**XP_003353965.2 (reticulocalbin-1) in Sus scrofa**

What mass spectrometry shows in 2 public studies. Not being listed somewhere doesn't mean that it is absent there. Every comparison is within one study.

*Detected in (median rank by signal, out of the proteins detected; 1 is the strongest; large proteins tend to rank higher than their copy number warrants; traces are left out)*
muscle satellite cells; rank 200 of 2700 (1 study)
skeletal muscle; rank 960 of 2100 (1 study)
skeletal muscle (upper arm); rank 970 of 1600 (1 study)
skeletal muscle (thigh); rank 1000 of 1700 (1 study)